Trypanosoma brucei Tb927.7.6360 histone H2A variant Z

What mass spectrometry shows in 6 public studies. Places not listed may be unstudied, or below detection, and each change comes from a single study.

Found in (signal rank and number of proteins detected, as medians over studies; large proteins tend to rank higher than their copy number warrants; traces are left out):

- cultured cells: rank 450 of 3700 (4 studies, 330 to 1400)
- bloodstream form: rank 720 of 3900 (1 study)

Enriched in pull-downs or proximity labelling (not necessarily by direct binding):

- YFP-BDF3 pull-down vs untagged control [anti-GFP pull-downs from Trypanosoma brucei bloodstream-form cells]: 13x (n=3)